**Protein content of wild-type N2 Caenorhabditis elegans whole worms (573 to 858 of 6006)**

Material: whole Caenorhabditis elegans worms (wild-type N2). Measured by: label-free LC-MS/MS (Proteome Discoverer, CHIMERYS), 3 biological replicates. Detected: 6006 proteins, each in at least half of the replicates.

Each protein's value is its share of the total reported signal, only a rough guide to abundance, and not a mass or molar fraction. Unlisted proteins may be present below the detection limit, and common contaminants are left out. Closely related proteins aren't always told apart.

| rank | symbol | protein id | protein | abundance (ppm) |
| --- | --- | --- | --- | --- |
| 573 | C18B2.5 | Q18076 | G domain-containing protein | 290 |
| 574 | CELE_F44E5.1 | Q9XU97 | ATP synthase subunit e, mitochondrial | 290 |
| 575 | CELE_Y63D3A.7 | Q9XWG2 | NADH dehydrogenase [ubiquinone] 1 alpha subcomplex subunit 2 | 280 |
| 576 | pqn-59 | O61708 | Prion-like (glutamine/asparagine-rich) domain bearing protein pqn-59 | 280 |
| 577 | CELE_T25C12.3 | G5ECR0 | EGF-like domain-containing protein | 280 |
| 578 | npp-12 | P91495 | Nuclear Pore complex Protein | 280 |
| 579 | lam-2 | Q18823 | Laminin-like protein lam-2 | 280 |
| 580 | dbt-1 | Q23571 | Lipoamide acyltransferase component of branched-chain alpha-keto acid dehydrogenase complex, mitochondrial | 280 |
| 581 | rpn-6.1 | Q20938 | Probable 26S proteasome regulatory subunit rpn-6.1 | 280 |
| 582 | pfk-1.1 | Q9TZL8 | ATP-dependent 6-phosphofructokinase 1 | 280 |
| 583 | B0361.3 | Q7JPQ6 | Uncharacterized protein B0361.3 | 280 |
| 584 | tag-18 | Q22508 | Uncharacterized protein | 280 |
| 585 | Y47G6A.19 | A0A7R9SW65 | ShKT domain-containing protein | 280 |
| 586 | CELE_Y71H10B.1 | Q95X21 | Cytosolic purine 5'-nucleotidase | 280 |
| 587 | F09E5.3 | Q19264 | Putative deoxyribose-phosphate aldolase | 280 |
| 588 | dyn-1 | P39055 | Dynamin | 270 |
| 589 | CELE_R05H5.3 | Q21763 | Thioredoxin domain-containing protein | 270 |
| 590 | got-2.1 | O01804 | Aspartate aminotransferase | 270 |
| 591 | rpn-8 | O61792 | MPN domain-containing protein | 270 |
| 592 | fat-1 | Q9NEQ0 | Omega-3 fatty acid desaturase fat-1 | 270 |
| 593 | acs-5 | Q9XWD1 | Long-chain-fatty-acid--CoA ligase | 270 |
| 594 | K12H4.7 | P34528 | Putative serine protease K12H4.7 | 270 |
| 595 | ima-2 | P91276 | Importin subunit alpha-2 | 270 |
| 596 | CELE_ZK1320.9 | Q09657 | Acetyl-CoA hydrolase | 270 |
| 597 | gspd-1 | Q27464 | Glucose-6-phosphate 1-dehydrogenase | 270 |
| 598 | gas-1 | Q93873 | Probable NADH dehydrogenase [ubiquinone] iron-sulfur protein 2, mitochondrial | 270 |
| 599 | alh-12 | Q7Z1Q3 | Aldedh domain-containing protein | 270 |
| 600 | got-1.2 | Q22067 | Aspartate aminotransferase, cytoplasmic | 270 |
| 601 | sucl-2 | O02642 | Succinate--CoA ligase | 270 |
| 602 | CELE_T04A8.7 | Q22137 | 1,4-alpha-glucan branching enzyme | 270 |
| 603 | nuo-1 | Q17880 | NADH dehydrogenase [ubiquinone] flavoprotein 1, mitochondrial | 270 |
| 604 | adsl-1 | Q21774 | Adenylosuccinate lyase | 270 |
| 605 | ahsa-1 | Q93168 | Aha1_N domain-containing protein | 270 |
| 606 | gst-36 | Q09607 | Probable glutathione S-transferase gst-36 | 260 |
| 607 | sucg-1 | P53589 | Succinate--CoA ligase [GDP-forming] subunit beta, mitochondrial | 260 |
| 608 | hprt-1 | Q9NF11 | Hypoxanthine phosphoribosyltransferase | 260 |
| 609 | npp-21 | A0A486WX27 | Nuclear Pore complex Protein | 260 |
| 610 | dpy-18 | Q10576 | Prolyl 4-hydroxylase subunit alpha-1 | 260 |
| 611 | fkb-2 | Q9U2Q8 | peptidylprolyl isomerase | 260 |
| 612 | ctl-2 | Q27487 | Peroxisomal catalase 1 | 260 |
| 613 | F09B12.3 | O62146 | Putative phospholipase B-like 2 | 260 |
| 614 | hpo-19 | O16521 | NADH-cytochrome b5 reductase | 260 |
| 615 | wars-1 | G5EDY2 | tryptophan--tRNA ligase | 260 |
| 616 | pfn-2 | Q20025 | Profilin-2 | 260 |
| 617 | CELE_F42A10.5 | Q20310 | Protein CDV3 homolog | 260 |
| 618 | alh-4 | A0A486WWU7 | Aldehyde dehydrogenase | 260 |
| 619 | apb-1 | Q9N4F3 | AP complex subunit beta | 260 |
| 620 | rpn-12 | Q23449 | 26S proteasome non-ATPase regulatory subunit 8 | 260 |
| 621 | nduv-2 | Q20719 | Probable NADH dehydrogenase [ubiquinone] flavoprotein 2, mitochondrial | 260 |
| 622 | mig-6 | O76840 | Papilin | 260 |
| 623 | B0272.3 | P41938 | Probable 3-hydroxyacyl-CoA dehydrogenase B0272.3 | 260 |
| 624 | fkb-5 | Q95Q60 | peptidylprolyl isomerase | 260 |
| 625 | CELE_Y71H2AM.11 | Q9BL46 | M20_dimer domain-containing protein | 260 |
| 626 | iffb-1 | G5EGT7 | Eukaryotic translation initiation factor 5B | 250 |
| 627 | pbs-5 | Q9XUV0 | Proteasome subunit pbs-5 | 250 |
| 628 | CELE_T09B4.8 | O02158 | Alanine--glyoxylate aminotransferase 2, mitochondrial | 250 |
| 629 | ads-1 | O45218 | Alkyldihydroxyacetonephosphate synthase | 250 |
| 630 | C05D11.1 | P48053 | Uncharacterized protein C05D11.1 | 250 |
| 631 | T22D1.3 | Q9GZH3 | Inosine-5'-monophosphate dehydrogenase | 250 |
| 632 | dnpp-1 | A0A2K5ATU7 | Aspartyl aminopeptidase | 250 |
| 633 | CELE_W07E11.1 | K8F7V7 | glutamate synthase (NADH) | 250 |
| 634 | eif-3.E | O61820 | Eukaryotic translation initiation factor 3 subunit E | 250 |
| 635 | him-4 | G5ED27 | EGF-like domain-containing protein | 250 |
| 636 | C30G12.2 | Q09486 | C-factor | 250 |
| 637 | eif-3.j | Q9XWP7 | Eukaryotic translation initiation factor 3 30 kDa subunit | 250 |
| 638 | yars-1 | G5ED95 | Tyrosine--tRNA ligase | 250 |
| 639 | CELE_Y39G8B.1 | Q9NAI5 | Aldo_ket_red domain-containing protein | 250 |
| 640 | txdc-12.1 | Q9NA78 | Thioredoxin domain-containing protein | 250 |
| 641 | CELE_ZK809.3 | Q23597 | NADH dehydrogenase [ubiquinone] 1 beta subcomplex subunit 6 | 250 |
| 642 | ilys-5 | Q19698 | lysozyme | 250 |
| 643 | usp-14 | Q17361 | Ubiquitin carboxyl-terminal hydrolase 14 | 250 |
| 644 | eif-2A | Q19052 | Eukaryotic translation initiation factor 2A | 250 |
| 645 | gpdh-2 | P34517 | Probable glycerol-3-phosphate dehydrogenase 2 | 250 |
| 646 | hrpa-1 | Q22037 | Heterogeneous nuclear ribonucleoprotein A1 | 250 |
| 647 | pat-12 | Q95QA6 | Protein pat-12 | 240 |
| 648 | sqd-1 | Q8MXR6 | Homologous to Drosophila SQD (Squid) protein | 240 |
| 649 | sqv-4 | Q19905 | UDP-glucose 6-dehydrogenase | 240 |
| 650 | frm-1 | G5EEG8 | Moesin/ezrin/radixin homolog 1 | 240 |
| 651 | nud-1 | G5EE74 | CS domain-containing protein | 240 |
| 652 | CELE_K12C11.1 | O44995 | AMP_N domain-containing protein | 240 |
| 653 | trap-2 | Q22169 | Translocon-associated protein subunit beta | 240 |
| 654 | vwa-8 | Q19346 | VWFA domain-containing protein | 240 |
| 655 | lec-9 | G5EC10 | Galectin | 240 |
| 656 | CELE_F59C6.5 | Q93831 | NADH dehydrogenase [ubiquinone] 1 beta subcomplex subunit 10 | 240 |
| 657 | mthf-1 | Q17693 | Probable methylenetetrahydrofolate reductase (NADPH) | 240 |
| 658 | CELE_T13F3.6 | O18089 | DUF19 domain-containing protein | 240 |
| 659 | nrfl-1 | G5EDM4 | Na(+)/H(+) exchange regulatory cofactor-like protein nrfl-1 | 240 |
| 660 | daf-22 | G5EDP2 | Non-specific lipid-transfer protein-like 2 | 240 |
| 661 | mcm-5 | Q21902 | DNA replication licensing factor mcm-5 | 240 |
| 662 | C14C10.5 | Q17971 | BLM10_mid domain-containing protein | 240 |
| 663 | alx-1 | P34552 | Apoptosis-linked gene 2-interacting protein X 1 | 240 |
| 664 | hsp-75 | Q2L6Y6 | HATPase_c domain-containing protein | 240 |
| 665 | C06A6.4 | Q5WRS4 | N-acyl-aliphatic-L-amino acid amidohydrolase | 240 |
| 666 | eif-3.D | P30642 | Eukaryotic translation initiation factor 3 subunit D | 230 |
| 667 | dhs-12 | G5EG13 | DeHydrogenases, Short chain | 230 |
| 668 | lam-1 | O44565 | LAMinin related. See also lmb | 230 |
| 669 | fln-2 | D0VWL6 | FiLamiN (Actin binding protein) homolog | 230 |
| 670 | gst-1 | P10299 | Glutathione S-transferase P | 230 |
| 671 | C34C12.8 | Q18421 | GrpE protein homolog, mitochondrial | 230 |
| 672 | sptl-1 | P91079 | Serine palmitoyltransferase 1 | 230 |
| 673 | bcat-1 | P54688 | Branched-chain-amino-acid aminotransferase, cytosolic | 230 |
| 674 | pbs-1 | Q966I8 | Proteasome subunit beta | 230 |
| 675 | gsy-1 | Q9U2D9 | Glycogen [starch] synthase | 230 |
| 676 | rps-29 | P90983 | 40S ribosomal protein S29 | 230 |
| 677 | sod-2 | P31161 | Superoxide dismutase [Mn] 1, mitochondrial | 230 |
| 678 | CELE_R151.2 | Q6AHR3 | ribose-phosphate diphosphokinase | 230 |
| 679 | ruvb-1 | O17607 | RuvB-like 1 | 230 |
| 680 | dig-1 | A0A679L8M9 | Mesocentin | 230 |
| 681 | dlc-1 | Q22799 | Dynein light chain 1, cytoplasmic | 230 |
| 682 | ran-3 | Q18211 | Regulator of chromosome condensation | 230 |
| 683 | arf-1 | Q10943 | ADP-ribosylation factor 1-like 2 | 230 |
| 684 | T19H12.2 | O01615 | Acidic leucine-rich nuclear phosphoprotein 32-related protein 2 | 230 |
| 685 | rpl-37A | Q9U2A8 | Large ribosomal subunit protein eL43 | 230 |
| 686 | gsp-2 | P48727 | Serine/threonine-protein phosphatase PP1-beta | 230 |
| 687 | haf-6 | Q9BL17 | HAlF transporter (PGP related) | 230 |
| 688 | CELE_F28B4.3 | Q19853 | EGF-like domain-containing protein | 230 |
| 689 | ile-1 | G5EDE8 | ERGIC-53-like protein | 230 |
| 690 | nduf-9 | Q9N3H3 | NmrA domain-containing protein | 230 |
| 691 | mtrr-1 | Q17574 | Methionine synthase reductase | 220 |
| 692 | eif-3.F | Q18967 | Eukaryotic translation initiation factor 3 subunit F | 220 |
| 693 | fah-1 | Q94272 | Fumarylacetoacetase | 220 |
| 694 | K11H3.3 | P34519 | Putative tricarboxylate transport protein, mitochondrial | 220 |
| 695 | 4D656 | G5EBI0 | Endoplasmic reticulum transmembrane protein | 220 |
| 696 | ani-2 | Q09994 | Anillin-like protein 2 | 220 |
| 697 | CELE_T24H7.2 | Q22758 | Hypoxia up-regulated protein 1 | 220 |
| 698 | cth-2 | P55216 | Putative cystathionine gamma-lyase 2 | 220 |
| 699 | math-33 | N1NTD8 | Ubiquitin carboxyl-terminal hydrolase 7 | 220 |
| 700 | gpdh-3 | P90795 | Probable glycerol-3-phosphate dehydrogenase, mitochondrial | 220 |
| 701 | nduf-11 | Q17512 | NADH Ubiquinone oxidoreductase Fe-S protein | 220 |
| 702 | sdhb-1 | Q09545 | Succinate dehydrogenase [ubiquinone] iron-sulfur subunit, mitochondrial | 220 |
| 703 | fubl-2 | Q23487 | K Homology domain-containing protein | 220 |
| 704 | mmaa-1 | Q22111 | Methylmalonic aciduria type A homolog, mitochondrial | 220 |
| 705 | emb-8 | Q09590 | NADPH--cytochrome P450 reductase | 220 |
| 706 | ngp-1 | Q9XXN4 | Nucleolar GTP-binding protein 2 | 220 |
| 707 | CELE_F21D5.1 | Q19680 | Phosphoacetylglucosamine mutase | 220 |
| 708 | CELE_W06B4.2 | Q23195 | N-acetyl-D-glucosamine kinase | 220 |
| 709 | CELE_Y47G6A.22 | Q8MXS8 | 3-oxoacyl-[acyl-carrier-protein] reductase FabG | 220 |
| 710 | rsp-1 | Q23121 | Probable splicing factor, arginine/serine-rich 1 | 220 |
| 711 | idhb-1 | Q93353 | Probable isocitrate dehydrogenase [NAD] subunit beta, mitochondrial | 220 |
| 712 | nsun-2 | Q9BL15 | tRNA (cytosine(34)-C(5))-methyltransferase | 210 |
| 713 | rad-23 | Q23451 | UV excision repair protein RAD23 | 210 |
| 714 | snr-3 | Q10013 | Probable small nuclear ribonucleoprotein Sm D1 | 210 |
| 715 | srpa-72 | P91240 | Signal recognition particle subunit SRP72 | 210 |
| 716 | pmp-5 | H2L034 | ABC transmembrane type-1 domain-containing protein | 210 |
| 717 | elo-1 | G5EEE5 | Long chain fatty acid elongase 1 | 210 |
| 718 | ogdh-2 | Q23629 | Probable 2-oxoadipate dehydrogenase complex component E1 homolog | 210 |
| 719 | acdh-7 | Q22781 | Acyl CoA DeHydrogenase | 210 |
| 720 | dpy-11 | G5EC91 | Thioredoxin domain-containing protein | 210 |
| 721 | alh-13 | P54889 | Probable delta-1-pyrroline-5-carboxylate synthase | 210 |
| 722 | inos-1 | G5ED01 | inositol-3-phosphate synthase | 210 |
| 723 | F37H8.5 | O17861 | GILT-like protein F37H8.5 | 210 |
| 724 | xpo-1 | Q23089 | Importin N-terminal domain-containing protein | 210 |
| 725 | perm-4 | O44144 | PERMeable eggshell | 210 |
| 726 | ampd-1 | H2KZ19 | AMP deaminase | 210 |
| 727 | gale-1 | Q564Q1 | UDP-glucose 4-epimerase | 210 |
| 728 | aly-3 | Q21559 | FoP_duplication domain-containing protein | 210 |
| 729 | sma-1 | G5EFW3 | Spectrin beta chain | 210 |
| 730 | mek-5 | Q8MXD9 | KH domain-containing protein | 210 |
| 731 | egl-4 | O76360 | cGMP-dependent protein kinase egl-4 | 210 |
| 732 | slmp-1 | U4PEB6 | FHA domain-containing protein | 210 |
| 733 | nsun-1 | Q9TYV5 | 26S rRNA (cytosine-C(5))-methyltransferase nsun-1 | 210 |
| 734 | CELE_F45H10.2 | O45525 | Cytochrome b-c1 complex subunit 8 | 210 |
| 735 | Y48B6A.1 | Q9U2A9 | Ribosome biogenesis protein BOP1 homolog | 210 |
| 736 | srpa-68 | Q20822 | Signal recognition particle subunit SRP68 | 210 |
| 737 | nfs-1 | O61741 | Cysteine desulfurase, mitochondrial | 210 |
| 738 | CELE_Y46E12BL.2 | Q965N8 | NUC173 domain-containing protein | 210 |
| 739 | hars-1 | P34183 | Histidine--tRNA ligase | 210 |
| 740 | ifet-1 | Q20898 | Translational repressor ifet-1 | 200 |
| 741 | spg-7 | Q9N3T5 | AFG3-like protein spg-7 | 200 |
| 742 | app-1 | O44750 | Xaa-Pro aminopeptidase app-1 | 200 |
| 743 | CELE_K04C2.2 | Q21210 | TOG domain-containing protein | 200 |
| 744 | cap-1 | P34685 | F-actin-capping protein subunit alpha | 200 |
| 745 | dao-5 | Q9XVS4 | Nucleolar protein dao-5 | 200 |
| 746 | ccg-1 | Q9NA39 | Conserved Cysteine/Glycine domain protein | 200 |
| 747 | acly-1 | P53585 | Probable ATP-citrate synthase | 200 |
| 748 | CELE_Y54F10AM.5 | Q9BL03 | NADH dehydrogenase [ubiquinone] 1 alpha subcomplex subunit 8 | 200 |
| 749 | mmcm-1 | Q23381 | Probable methylmalonyl-CoA mutase, mitochondrial | 200 |
| 750 | copd-1 | Q09236 | Probable coatomer subunit delta | 200 |
| 751 | CELE_T28D6.6 | G5EGL2 | OBG-type G domain-containing protein | 200 |
| 752 | C29F7.3 | O17622 | UMP-CMP kinase 1 | 200 |
| 753 | ruvb-2 | Q9GZH2 | RuvB-like 2 | 200 |
| 754 | cpz-1 | G5EGP8 | Cathepsin Z-1 | 200 |
| 755 | rpa-1 | Q19537 | Probable replication factor A 73 kDa subunit | 200 |
| 756 | CELE_F46H5.7 | H2L049 | TDP43_N domain-containing protein | 200 |
| 757 | djr-1.1 | P90994 | Glutathione-independent glyoxalase DJR-1.1 | 200 |
| 758 | tsfm-1 | Q20819 | Elongation factor Ts, mitochondrial | 190 |
| 759 | dlg-1 | G5ECY0 | Disks large homolog 1 | 190 |
| 760 | unc-60 | Q07749 | Actin-depolymerizing factor 2, isoform c | 190 |
| 761 | glh-4 | O76743 | ATP-dependent RNA helicase glh-4 | 190 |
| 762 | imph-1 | K8FE02 | IMP Homolog | 190 |
| 763 | sec-24.1 | Q19371 | Yeast SEC homolog | 190 |
| 764 | wht-2 | P90746 | ABC transporter domain-containing protein | 190 |
| 765 | hacl-1 | Q17474 | 2-HydroxyAcyl-CoA Lyase 1 | 190 |
| 766 | lec-4 | Q18625 | Galectin | 190 |
| 767 | drp-1 | Q8WQC9 | Dynamin-1-like protein drp-1 | 190 |
| 768 | ubc-18 | Q21633 | Ubiquitin-conjugating enzyme E2 ubc-18 | 190 |
| 769 | acs-19 | Q18496 | Acetyl-coenzyme A synthetase | 190 |
| 770 | gst-7 | P91253 | Probable glutathione S-transferase 7 | 190 |
| 771 | mcm-3 | Q9XVR7 | DNA replication licensing factor MCM3 | 190 |
| 772 | gpx-2 | O62327 | Glutathione peroxidase 2 | 190 |
| 773 | ran-4 | Q21735 | Probable nuclear transport factor 2 | 190 |
| 774 | snr-2 | P91918 | Probable small nuclear ribonucleoprotein-associated protein B | 190 |
| 775 | F13E6.1 | P55326 | Uncharacterized protein F13E6.1 | 190 |
| 776 | rpn-11 | O76577 | 26S proteasome non-ATPase regulatory subunit 14 | 190 |
| 777 | mma-1 | Q17974 | Leucine-rich PPR motif-containing protein, mitochondrial | 180 |
| 778 | sec-23 | Q9U2Z1 | Protein transport protein SEC23 | 180 |
| 779 | gst-10 | Q9N4X8 | Glutathione S-transferase P 10 | 180 |
| 780 | CELE_D1086.3 | O17725 | DUF19 domain-containing protein | 180 |
| 781 | gfm-1 | Q9XV52 | Elongation factor G, mitochondrial | 180 |
| 782 | vha-10 | P91303 | Probable V-type proton ATPase subunit G | 180 |
| 783 | cisd-1 | Q5FC71 | ZnF_CDGSH domain-containing protein | 180 |
| 784 | acs-14 | Q19339 | Fatty Acid CoA Synthetase family | 180 |
| 785 | spt-5 | Q21338 | Transcription elongation factor SPT5 | 180 |
| 786 | pgl-3 | G5EBV6 | Guanyl-specific ribonuclease pgl-3 | 180 |
| 787 | ZK686.3 | P34669 | Probable dolichyl-diphosphooligosaccharide--protein glycosyltransferase subunit 3 | 180 |
| 788 | folt-2 | O45166 | Folate-like transporter 2 | 180 |
| 789 | vha-19 | Q9TYW1 | V-type proton ATPase subunit S1 | 180 |
| 790 | CELE_H34C03.2 | V6CJY2 | Ubiquitin carboxyl-terminal hydrolase | 180 |
| 791 | arp-1 | Q9NA98 | Actin-Related Proteins | 180 |
| 792 | pah-1 | P90925 | Phenylalanine-4-hydroxylase | 180 |
| 793 | lbp-3 | Q20222 | Fatty acid-binding protein homolog 3 | 180 |
| 794 | F38B2.4 | Q20140 | Adenylate kinase isoenzyme 1 | 180 |
| 795 | apy-1 | Q19202 | Apyrase apy-1 | 180 |
| 796 | unc-108 | A0A2C9C2Y0 | Ras-related protein Rab-2 | 180 |
| 797 | CELE_F09F7.5 | Q19275 | CRIB domain-containing protein | 180 |
| 798 | pbs-3 | Q23237 | Proteasome subunit beta type-3 | 180 |
| 799 | ama-1 | P16356 | DNA-directed RNA polymerase II subunit RPB1 | 180 |
| 800 | dcaf-1 | Q21106 | DDB1- and CUL4-associated factor homolog 1 | 180 |
| 801 | cox-6c | O76367 | COX6C domain-containing protein | 180 |
| 802 | dsc-4 | G5ECG7 | Microsomal triglyceride transfer protein homolog | 180 |
| 803 | CELE_T19B10.2 | Q22562 | DUF19 domain-containing protein | 180 |
| 804 | unc-116 | P34540 | Kinesin heavy chain | 180 |
| 805 | ten-1 | H1ZUX0 | Teneurin-1 | 180 |
| 806 | clic-1 | P90961 | Clathrin light chain | 180 |
| 807 | abcf-3 | Q20306 | ABC transporter, class F | 180 |
| 808 | atx-2 | D4PH96 | LsmAD domain-containing protein | 180 |
| 809 | ifp-1 | Q09501 | Intermediate filament protein ifp-1 | 170 |
| 810 | spt-16 | Q9N5R9 | FACT complex subunit spt-16 | 170 |
| 811 | rab-35 | Q9U2C3 | RAB family | 170 |
| 812 | decr-1.1 | Q93761 | Uncharacterized oxidoreductase F53C11.3 | 170 |
| 813 | mcm-7 | O16297 | DNA replication licensing factor MCM7 | 170 |
| 814 | ppm-1.A | Q19775 | Protein phosphatase ppm-1.A | 170 |
| 815 | chch-3 | Q21551 | MICOS complex subunit MIC19 | 170 |
| 816 | atln-1 | Q9BMU4 | GB1/RHD3-type G domain-containing protein | 170 |
| 817 | B0511.12 | G4RT15 | Pecanex-like protein | 170 |
| 818 | ubh-4 | Q09444 | Ubiquitin carboxyl-terminal hydrolase ubh-4 | 170 |
| 819 | eif-1.a | Q9TXU7 | Eukaryotic translation initiation factor 4C | 170 |
| 820 | qdpr-1 | Q9XVJ3 | Quinoid DihydroPteridine Reductase | 170 |
| 821 | cra-1 | Q21986 | N-terminal acetyltransferase B complex subunit NAA25 homolog | 170 |
| 822 | slc-25a10 | G5EE96 | Mitochondrial dicarboxylate carrier | 170 |
| 823 | nra-2 | A5JYX8 | Nicalin | 170 |
| 824 | kin-3 | P18334 | Casein kinase II subunit alpha | 170 |
| 825 | dnj-19 | O16303 | DNaJ domain (Prokaryotic heat shock protein) | 170 |
| 826 | snr-1 | Q17348 | Small nuclear ribonucleoprotein Sm D3 | 170 |
| 827 | cey-1 | O62213 | CSD domain-containing protein | 170 |
| 828 | asp-5 | O01532 | Peptidase A1 domain-containing protein | 170 |
| 829 | hsp-25 | Q17849 | SHSP domain-containing protein | 170 |
| 830 | dhs-3 | A5JYX5 | Protein dhs-3 | 170 |
| 831 | nlt-1 | Q23655 | Non-specific lipid-transfer protein-like 1 | 170 |
| 832 | eif-3.G | Q19706 | Eukaryotic translation initiation factor 3 subunit G | 170 |
| 833 | ifa-4 | P90900 | Intermediate filament protein ifa-4 | 170 |
| 834 | gmps-1 | Q09580 | Probable GMP synthase [glutamine-hydrolyzing] | 170 |
| 835 | kynu-1 | Q18026 | Kynureninase | 170 |
| 836 | cysl-2 | O45679 | Bifunctional L-3-cyanoalanine synthase/cysteine synthase | 170 |
| 837 | mtch-1 | H2KYJ5 | MiTochondrial Carrier Homolog | 170 |
| 838 | ech-4 | Q09603 | ACB domain-containing protein | 170 |
| 839 | dpf-5 | Q9TYX1 | acylaminoacyl-peptidase | 170 |
| 840 | mlc-2 | P19626 | Myosin regulatory light chain 2 | 160 |
| 841 | ech-5 | O45106 | Enoyl-CoA Hydratase | 160 |
| 842 | zyg-9 | G5EEM5 | Zygote defective protein 9 | 160 |
| 843 | rnr-2 | P42170 | Ribonucleoside-diphosphate reductase small chain | 160 |
| 844 | hrpk-1 | P91277 | Heterogeneous nuclear ribonucleoprotein K homolog | 160 |
| 845 | ndua-12 | Q9N2W7 | Probable NADH dehydrogenase [ubiquinone] 1 alpha subcomplex subunit 12 | 160 |
| 846 | CELE_F53F1.2 | P91997 | Aldo_ket_red domain-containing protein | 160 |
| 847 | dnj-11 | Q94216 | DnaJ homolog subfamily C member 2 | 160 |
| 848 | mcm-4 | Q95XQ8 | DNA replication licensing factor mcm-4 | 160 |
| 849 | txl-1 | G5EES9 | ThioredoXin-Like | 160 |
| 850 | cox-5b | P90849 | Cytochrome OXidase assembly protein | 160 |
| 851 | CELE_F45H10.3 | O02267 | NADH dehydrogenase [ubiquinone] 1 alpha subcomplex subunit 7 | 160 |
| 852 | ostd-1 | P91390 | Dolichyl-diphosphooligosaccharide--protein glycosyltransferase subunit 2 | 160 |
| 853 | spl-1 | Q9Y194 | Sphingosine-1-phosphate lyase | 160 |
| 854 | gst-27 | Q9NAB3 | Glutathione S-Transferase | 160 |
| 855 | gpb-1 | P17343 | Guanine nucleotide-binding protein subunit beta-1 | 160 |
| 856 | let-418 | G5EBZ4 | Protein let-418 | 160 |
| 857 | gld-1 | Q17339 | Female germline-specific tumor suppressor gld-1 | 160 |
| 858 | asg-1 | P90921 | Probable ATP synthase subunit g 1, mitochondrial | 160 |